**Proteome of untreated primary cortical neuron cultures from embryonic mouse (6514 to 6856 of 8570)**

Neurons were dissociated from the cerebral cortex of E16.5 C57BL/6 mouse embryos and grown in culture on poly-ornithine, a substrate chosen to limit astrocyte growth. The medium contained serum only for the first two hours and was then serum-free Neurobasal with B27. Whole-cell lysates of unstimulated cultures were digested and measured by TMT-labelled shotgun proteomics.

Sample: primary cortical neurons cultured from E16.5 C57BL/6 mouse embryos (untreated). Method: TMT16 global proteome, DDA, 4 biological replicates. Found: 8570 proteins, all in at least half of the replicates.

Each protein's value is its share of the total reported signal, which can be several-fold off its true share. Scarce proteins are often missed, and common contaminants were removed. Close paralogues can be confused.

Rank,Gene name,Protein name,Amount (ppm)
6514,Kpna4,Importin subunit alpha-3,17
6515,Arl5b,ADP-ribosylation factor-like protein 5B,17
6516,Wdr54,WD repeat-containing protein 54,17
6517,Msl3,MSL complex subunit 3,17
6518,Surf4,Surfeit locus protein 4,17
6519,Gmpr,GMP reductase 1,17
6520,Dstyk,Dual serine/threonine and tyrosine protein kinase,17
6521,Arhgef40,Rho guanine nucleotide exchange factor 40,17
6522,Maob,Amine oxidase [flavin-containing] B,17
6523,Zfp850,Zinc finger protein 850,17
6524,Birc2,Baculoviral IAP repeat-containing protein 2,17
6525,Mt1,Metallothionein-1,17
6526,Tbc1d19,"TBC1 domain family, member 19",17
6527,Znf207,BUB3-interacting and GLEBS motif-containing protein ZNF207,17
6528,Cenpa,Histone H3-like centromeric protein A,17
6529,Eif2ak3,Eukaryotic translation initiation factor 2-alpha kinase 3,17
6530,Plekha8,Pleckstrin homology domain-containing family A member 8,17
6531,Fbxo31,F-box only protein 31,17
6532,Camta1,Calmodulin-binding transcription activator 1,17
6533,Cuta,Protein CutA,17
6534,Tafa2,Chemokine-like protein TAFA-2,17
6535,Slc25a32,Solute carrier family 25 member 32,17
6536,Matcap1,Microtubule-associated tyrosine carboxypeptidase 1,17
6537,Rgs19,Regulator of G-protein signaling 19,17
6538,Caly,Neuron-specific vesicular protein calcyon,17
6539,Zdhhc15,Palmitoyltransferase ZDHHC15,17
6540,Gtf2h4,General transcription factor IIH subunit 4,17
6541,Bahcc1,BAH and coiled-coil domain-containing protein 1,17
6542,Tspan9,Tetraspanin,17
6543,Rnf2,E3 ubiquitin-protein ligase RING2,17
6544,Gprasp3,G protein-coupled receptor associated sorting protein 3,17
6545,Dgcr6,Protein DGCR6,17
6546,Dennd6a,Protein DENND6A,17
6547,C1ql3,Complement C1q-like protein 3,17
6548,Kdm6a,Lysine-specific demethylase 6A,17
6549,Mrps18c,Small ribosomal subunit protein bS18m,17
6550,Pcsk6,Proprotein convertase subtilisin/kexin type 6,17
6551,Rnf170,E3 ubiquitin-protein ligase RNF170,17
6552,Lamb2,Laminin subunit beta-2,17
6553,Hcn3,Potassium/sodium hyperpolarization-activated cyclic nucleotide-gated channel 3,17
6554,Lrp2,Low-density lipoprotein receptor-related protein 2,17
6555,Ermp1,Endoplasmic reticulum metallopeptidase 1,17
6556,Clcn2,Chloride channel protein 2,17
6557,Chst11,Carbohydrate sulfotransferase 11,17
6558,Fbxo21,F-box only protein 21,17
6559,Ppil3,Peptidyl-prolyl cis-trans isomerase-like 3,17
6560,Atp5mc1/Atp5mc3/Atp5mc2,"ATP synthase F(0) complex subunit C1, mitochondrial",17
6561,Rtl8b,CAAX box 1 homolog A (Human),17
6562,Sema6b,Semaphorin-6B,17
6563,Dus2,tRNA-dihydrouridine(20) synthase [NAD(P)+]-like,17
6564,Pla2g6,85/88 kDa calcium-independent phospholipase A2,17
6565,Shf,Src homology 2 domain containing F,17
6566,Bmp2k,BMP-2-inducible protein kinase,17
6567,Tyw3,tRNA wybutosine-synthesizing protein 3 homolog,17
6568,Dpf3,Zinc finger protein DPF3,16
6569,Ca11,Carbonic anhydrase-related protein 11,16
6570,Dtnb,Dystrobrevin beta,16
6571,Dusp23,Dual specificity protein phosphatase 23,16
6572,Ift46,Intraflagellar transport protein 46 homolog,16
6573,Fem1aa/Fem1al,Protein fem-1 homolog A-A,16
6574,Supt20h,Transcription factor SPT20 homolog,16
6575,Ing2,Inhibitor of growth protein 2,16
6576,Fam222b,Protein FAM222B,16
6577,Fbxo4,F-box only protein 4,16
6578,Ttyh1,Protein tweety homolog 1,16
6579,Rgs9,Regulator of G-protein signaling 9,16
6580,Sidt1,SID1 transmembrane family member 1,16
6581,Plekhf2,Pleckstrin homology domain-containing family F member 2,16
6582,Snrnp35,U11/U12 small nuclear ribonucleoprotein 35 kDa protein,16
6583,Eola1,Protein EOLA1,16
6584,Tpst2,Protein-tyrosine sulfotransferase 2,16
6585,Tha1,L-threonine aldolase,16
6586,Dnajc21,DnaJ homolog subfamily C member 21,16
6587,Plekhj1,Pleckstrin homology domain-containing family J member 1,16
6588,Dscam,Cell adhesion molecule DSCAM,16
6589,Guf1,"Translation factor Guf1, mitochondrial",16
6590,Lipt1,"Lipoyl amidotransferase LIPT1, mitochondrial",16
6591,Cd9,CD9 antigen,16
6592,Sc5d,Lathosterol oxidase,16
6593,Rbm38/Rbm24,RNA-binding protein 38,16
6594,Bak1,Bcl-2 homologous antagonist/killer,16
6595,Xkr6,XK-related protein 6,16
6596,Sap30l,Histone deacetylase complex subunit SAP30L,16
6597,Mical2,[F-actin]-monooxygenase MICAL2,16
6598,Dnttip1,Deoxynucleotidyltransferase terminal-interacting protein 1,16
6599,Parp6,Protein mono-ADP-ribosyltransferase PARP6,16
6600,Rab30,Ras-related protein Rab-30,16
6601,Garre1,Granule associated Rac and RHOG effector 1,16
6602,Pou3f3,"POU domain, class 3, transcription factor 3",16
6603,Znf593,Zinc finger protein 593,16
6604,Abracl,Costars family protein ABRACL,16
6605,Caskin2,Caskin-2,16
6606,Slc6a7,Sodium-dependent proline transporter,16
6607,Kdm4a,Lysine-specific demethylase 4A,16
6608,Slc1a5,Neutral amino acid transporter B(0),16
6609,Serinc1,Serine incorporator 1,16
6610,Rbfox3,RNA binding protein fox-1 homolog 3,16
6611,Ints11,Integrator complex subunit 11,16
6612,Med18,Mediator of RNA polymerase II transcription subunit 18,16
6613,Dpagt1,UDP-N-acetylglucosamine--dolichyl-phosphate N-acetylglucosaminephosphotransferase,16
6614,Shprh,E3 ubiquitin-protein ligase SHPRH,16
6615,Tamalin,General receptor for phosphoinositides 1-associated scaffold protein,16
6616,Mkrn1,E3 ubiquitin-protein ligase makorin-1,16
6617,Kcna1,Potassium voltage-gated channel subfamily A member 1,16
6618,Josd1,Josephin-1,16
6619,Slc5a6,Sodium-dependent multivitamin transporter,16
6620,Ift57,Intraflagellar transport protein 57 homolog,16
6621,Phf10,PHD finger protein 10,16
6622,Eapp,E2F-associated phosphoprotein,16
6623,Dnajb9,DnaJ homolog subfamily B member 9,16
6624,Dph2,2-(3-amino-3-carboxypropyl)histidine synthase subunit 2,16
6625,Htatip2,Protein HTATIP2,16
6626,Zfyve27,Protrudin,16
6627,Kyat3,Kynurenine--oxoglutarate transaminase 3,16
6628,Nmnat2,Nicotinamide/nicotinic acid mononucleotide adenylyltransferase 2,16
6629,St3gal1,"CMP-N-acetylneuraminate-beta-galactosamide-alpha-2,3-sialyltransferase 1",16
6630,Asdurf,Asnsd1 upstream reading frame,16
6631,Cfap410,Cilia- and flagella-associated protein 410,16
6632,Trpc4,Short transient receptor potential channel 4,16
6633,Nom1,Nucleolar MIF4G domain-containing protein 1,16
6634,Mcm2,DNA replication licensing factor MCM2,16
6635,Pgam2,Phosphoglycerate mutase 2,16
6636,Abcg2,Broad substrate specificity ATP-binding cassette transporter ABCG2,16
6637,Moap1,Modulator of apoptosis 1,16
6638,Fn3k,Fructosamine-3-kinase,16
6639,Cand2,Cullin-associated NEDD8-dissociated protein 2,16
6640,Aldh16a1,Aldehyde dehydrogenase family 16 member A1,16
6641,Med26,Mediator of RNA polymerase II transcription subunit 26,16
6642,Kctd17,Potassium channel tetramerisation domain containing 17,16
6643,Wdr4,tRNA (guanine-N(7)-)-methyltransferase non-catalytic subunit WDR4,16
6644,Abcb9,ABC-type oligopeptide transporter ABCB9,16
6645,Pnma2,Paraneoplastic antigen Ma2 homolog,16
6646,Glra2,Glycine receptor subunit alpha-2,16
6647,Lgals3,Galectin-3,16
6648,Spns1,Protein spinster homolog 1,16
6649,Cetn3,Centrin-3,16
6650,Sox4,Transcription factor SOX-4,16
6651,Kcnc1,Voltage-gated potassium channel KCNC1,16
6652,Slc35e1,Solute carrier family 35 member E1,16
6653,Znf740,Zinc finger protein 740,16
6654,Pabir1,P2R1A-PPP2R2A-interacting phosphatase regulator 1,16
6655,Gpbp1,Vasculin,16
6656,Ube2d2,Ubiquitin-conjugating enzyme E2 D2,16
6657,Pan2,PAN2-PAN3 deadenylation complex catalytic subunit Pan2,15
6658,Fzr1,Fizzy-related protein homolog,15
6659,Tulp4,Tubby-related protein 4,15
6660,Pcdhga9,Protocadherin gamma A9,15
6661,Bola1,BolA-like protein 1,15
6662,Dpp7,Dipeptidyl peptidase 2,15
6663,Ydjc,Carbohydrate deacetylase,15
6664,Snx25,Sorting nexin-25,15
6665,Mpg,DNA-3-methyladenine glycosylase,15
6666,Selenof,Selenoprotein F,15
6667,Chst10,Carbohydrate sulfotransferase 10,15
6668,Samd4a,Protein Smaug homolog 1,15
6669,Tmem121b,Transmembrane protein 121B,15
6670,Dcun1d5,DCN1-like protein 5,15
6671,Rfx7,DNA-binding protein RFX7,15
6672,Stbd1,Starch-binding domain-containing protein 1,15
6673,Rabl2,Rab-like protein 2A,15
6674,Dnaaf9,Dynein axonemal assembly factor 9,15
6675,Mocs2,Molybdopterin synthase catalytic subunit,15
6676,Ppp2cb,Serine/threonine-protein phosphatase 2A catalytic subunit beta isoform,15
6677,Gas6,Growth arrest-specific protein 6,15
6678,Usp38,Ubiquitin carboxyl-terminal hydrolase 38,15
6679,B9d1,B9 domain-containing protein 1,15
6680,Scrn2,Secernin-2,15
6681,Il1rapl1,Interleukin-1 receptor accessory protein-like 1,15
6682,Prpf39,Pre-mRNA-processing factor 39,15
6683,St6gal2,"Beta-galactoside alpha-2,6-sialyltransferase 2",15
6684,Trim66,Tripartite motif-containing protein 66,15
6685,Fv4,MLV-related proviral Env polyprotein,15
6686,Igfbp2,Insulin-like growth factor-binding protein 2,15
6687,Tmem74b,Transmembrane protein 74B,15
6688,Mfsd1,Lysosomal dipeptide transporter MFSD1,15
6689,Slc16a7,Monocarboxylate transporter 2,15
6690,Rit2,GTP-binding protein Rit2,15
6691,Eif2ak4,eIF-2-alpha kinase GCN2,15
6692,Runx1t1,Protein CBFA2T1,15
6693,Uqcc4,Ubiquinol-cytochrome c reductase complex assembly factor 4,15
6694,Erich1,Glutamate rich 1,15
6695,Zbtb40,Zinc finger and BTB domain containing 40,15
6696,Hist2h2aa1/H2ac20,Histone H2A type 2-A,15
6697,Bola3,BolA-like protein 3,15
6698,Ttc28,Tetratricopeptide repeat protein 28,15
6699,Mtfmt,"Methionyl-tRNA formyltransferase, mitochondrial",15
6700,Dlx6,Homeobox protein DLX-6,15
6701,Pcdhb17,Protocadherin beta 17,15
6702,Stom,Stomatin,15
6703,Klhl18,Kelch-like protein 18,15
6704,Dynlt1,Dynein light chain Tctex-type 1,15
6705,Lims1,LIM and senescent cell antigen-like-containing domain protein 1,15
6706,Trim11,E3 ubiquitin-protein ligase TRIM11,15
6707,Fars2,"Phenylalanine--tRNA ligase, mitochondrial",15
6708,Mettl9,Protein-L-histidine N-pros-methyltransferase,15
6709,Lsm8,U6 snRNA-associated Sm-like protein LSm8,15
6710,Cnpy4,Protein canopy homolog 4,15
6711,Tmem161a,Transmembrane protein 161A,15
6712,Cers2,Ceramide synthase 2,15
6713,Akap13,A-kinase anchor protein 13,15
6714,Aldh8a1,2-aminomuconic semialdehyde dehydrogenase,15
6715,Rlim,E3 ubiquitin-protein ligase RLIM,15
6716,Adamts8,A disintegrin and metalloproteinase with thrombospondin motifs 8,15
6717,Fam174a,Membrane protein FAM174A,15
6718,Zfp267,Zinc finger protein 267,15
6719,Tceal6,Transcription elongation factor A (SII)-like 6,15
6720,Znrf1,E3 ubiquitin-protein ligase ZNRF1,15
6721,Eral1,"GTPase Era, mitochondrial",15
6722,Smim13,Small integral membrane protein 13,15
6723,Tspan4,Tetraspanin-4,15
6724,Ccdc28b,Coiled-coil domain-containing protein 28B,15
6725,Mga,MAX gene-associated protein,15
6726,Creg2,Protein CREG2,15
6727,Pign,GPI ethanolamine phosphate transferase 1,15
6728,Tmem201,Transmembrane protein 201,15
6729,Ube2l6/Uvrag,Ubiquitin/ISG15-conjugating enzyme E2 L6,15
6730,Tmem248,Transmembrane protein 248,15
6731,Kdm1b,Lysine-specific histone demethylase 1B,15
6732,Prkci,Protein kinase C iota type,15
6733,H6pd,GDH/6PGL endoplasmic bifunctional protein,15
6734,Plekhg5,Pleckstrin homology domain-containing family G member 5,15
6735,Sec61g,Protein transport protein Sec61 subunit gamma,15
6736,Idnk,Probable gluconokinase,15
6737,Exosc5,Exosome complex component RRP46,15
6738,Rbx1,E3 ubiquitin-protein ligase RBX1,15
6739,Polr3c,DNA-directed RNA polymerase III subunit RPC3,15
6740,Fam168a,Protein FAM168A,15
6741,Bag3,BAG family molecular chaperone regulator 3,15
6742,Caap1,Caspase activity and apoptosis inhibitor 1,15
6743,Galt,Galactose-1-phosphate uridylyltransferase,15
6744,Pusl1,tRNA pseudouridine synthase-like 1,15
6745,Mtrf1,"Peptide chain release factor 1, mitochondrial",15
6746,Rif1,Telomere-associated protein RIF1,15
6747,Smim12,Small integral membrane protein 12,15
6748,Traf6,TNF receptor-associated factor 6,15
6749,Gatad1,GATA zinc finger domain-containing protein 1,15
6750,Zfand1,AN1-type zinc finger protein 1,15
6751,Prag1,Inactive tyrosine-protein kinase PRAG1,15
6752,Katnip,Katanin-interacting protein,15
6753,Yod1,Ubiquitin thioesterase OTU1,15
6754,Slc23a2,Solute carrier family 23 member 2,15
6755,Amt,"Aminomethyltransferase, mitochondrial",15
6756,Jund,Transcription factor JunD,15
6757,Bcl9,B-cell CLL/lymphoma 9 protein,14
6758,Col1a1,Collagen alpha-1(I) chain,14
6759,Nacc2,Nucleus accumbens-associated protein 2,14
6760,Znf652,Zinc finger protein 652,14
6761,Sorcs1,VPS10 domain-containing receptor SorCS1,14
6762,S100a13,Protein S100-A13,14
6763,Eml6,Echinoderm microtubule-associated protein-like 6,14
6764,Slc35g2,Solute carrier family 35 member G2,14
6765,Fbrs,Probable fibrosin-1,14
6766,Cyp2s1,Cytochrome P450 2S1,14
6767,Csnk1g2,Casein kinase I isoform gamma-2,14
6768,Chchd2,Coiled-coil-helix-coiled-coil-helix domain-containing protein 2,14
6769,Usf1,Upstream stimulatory factor 1,14
6770,Slain1,SLAIN motif-containing protein 1,14
6771,Ctsf,Cathepsin F,14
6772,Stxbp2,Syntaxin-binding protein 2,14
6773,Dnaaf5,Dynein axonemal assembly factor 5,14
6774,Sstr2,Somatostatin receptor type 2,14
6775,Ap1ar,AP1AR,14
6776,Lmbrd1,Lysosomal cobalamin transport escort protein LMBD1,14
6777,Fam131a,Protein FAM131A,14
6778,Ddx25,ATP-dependent RNA helicase DDX25,14
6779,Rell1,RELT-like protein 1,14
6780,Srrm4,Serine/arginine repetitive matrix protein 4,14
6781,Sirt6,NAD-dependent protein deacylase sirtuin-6,14
6782,Pdrg1,p53 and DNA damage-regulated protein 1,14
6783,Inafm2,InaF motif containing 2,14
6784,Polr2j,DNA-directed RNA polymerase II subunit RPB11,14
6785,Zcchc18,Zinc finger CCHC domain-containing protein 18,14
6786,Spp2,Secreted phosphoprotein 24,14
6787,Asnsd1,Asparagine synthetase domain-containing protein 1,14
6788,Znf711,Zinc finger protein 711,14
6789,Smpdl3a,Cyclic GMP-AMP phosphodiesterase SMPDL3A,14
6790,Spryd3,SPRY domain containing 3,14
6791,Mrm1,"rRNA methyltransferase 1, mitochondrial",14
6792,Selenbp2/Selenbp1,Selenium-binding protein 2,14
6793,Tle3,Transducin-like enhancer protein 3,14
6794,Gtf2a1,Transcription initiation factor IIA subunit 1,14
6795,Sh3bgrl2,SH3 domain-binding glutamic acid-rich-like protein 2,14
6796,Rhbdf2,Inactive rhomboid protein 2,14
6797,Prrt1,Proline-rich transmembrane protein 1,14
6798,Lmln,Leishmanolysin-like peptidase,14
6799,Ccdc28a,Coiled-coil domain containing 28A,14
6800,Retreg1,Reticulophagy regulator 1,14
6801,Pus7l,Pseudouridylate synthase PUS7L,14
6802,Ei24,Etoposide-induced protein 2.4,14
6803,Snapc1,snRNA-activating protein complex subunit 1,14
6804,Sox5,Transcription factor SOX-5,14
6805,Prmt9,Protein arginine N-methyltransferase 9,14
6806,Katna1,Katanin p60 ATPase-containing subunit A1,14
6807,Rnd3,Rho-related GTP-binding protein RhoE,14
6808,Ctdnep1,CTD nuclear envelope phosphatase 1,14
6809,Tubb1,Tubulin beta-1 chain,14
6810,Pcdha9,Protocadherin alpha-9,14
6811,Dck,Deoxycytidine kinase,14
6812,Dusp14,Dual specificity protein phosphatase 14,14
6813,Zbtb8os,Protein archease,14
6814,Q08AU9,UPF0450 protein C17orf58 homolog,14
6815,Ankh,Mineralization regulator ANKH,14
6816,Rfxap,Regulatory factor X-associated protein,14
6817,Abcd1,ATP-binding cassette sub-family D member 1,14
6818,Stk3,Serine/threonine-protein kinase 3,14
6819,Chst2,Carbohydrate sulfotransferase 2,14
6820,Slc25a40,Mitochondrial glutathione transporter SLC25A40,14
6821,Bend6,BEN domain-containing protein 6,14
6822,Sesn2,Sestrin-2,14
6823,Magt1,Dolichyl-diphosphooligosaccharide--protein glycosyltransferase subunit MAGT1,14
6824,C1d,Nuclear nucleic acid-binding protein C1D,14
6825,Mgat5b,"Alpha-1,6-mannosylglycoprotein 6-beta-N-acetylglucosaminyltransferase B",14
6826,Pard6a,Partitioning defective 6 homolog alpha,14
6827,Coprs,Coordinator of PRMT5 and differentiation stimulator,14
6828,Fem1b,Protein fem-1 homolog B,14
6829,Tfb2m,"Dimethyladenosine transferase 2, mitochondrial",14
6830,Sgpp1,Sphingosine-1-phosphate phosphatase 1,14
6831,Hcrtr2,Orexin receptor type 2,14
6832,Nudt19,Acyl-coenzyme A diphosphatase NUDT19,14
6833,Cmtm4,CKLF-like MARVEL transmembrane domain-containing protein 4,14
6834,Dnph1,5-hydroxymethyl-dUMP N-hydrolase,14
6835,Tmem11,"Transmembrane protein 11, mitochondrial",14
6836,Scn1b,Sodium channel regulatory subunit beta-1,14
6837,Tmem181a,Transmembrane protein 181A,14
6838,Unc5a,Netrin receptor UNC5A,14
6839,Proser1,Proline and serine-rich protein 1,14
6840,Enox1,Ecto-NOX disulfide-thiol exchanger 1,14
6841,Zfp41,Zinc finger protein 41,14
6842,Armcx1,Armadillo repeat-containing X-linked protein 1,14
6843,Chd1,Chromodomain-helicase-DNA-binding protein 1,14
6844,Hspa1l,Heat shock 70 kDa protein 1-like,14
6845,Bbs1,BBSome complex member BBS1,14
6846,Hycc2,Hyccin 2,14
6847,Ppp1r1c,Protein phosphatase 1 regulatory subunit 1C,14
6848,4933434E20Rik,Protein C1orf43 homolog,14
6849,Rhog,Rho-related GTP-binding protein RhoG,14
6850,Prr14,Proline-rich protein 14,14
6851,Frmd8,FERM domain-containing protein 8,14
6852,Dnah10,"Dynein, axonemal, heavy chain 10",14
6853,Tob1,Protein Tob1,14
6854,Mettl14,N(6)-adenosine-methyltransferase non-catalytic subunit METTL14,14
6855,Cmss1,Protein CMSS1,14
6856,Abhd17b,Alpha/beta hydrolase domain-containing protein 17B,14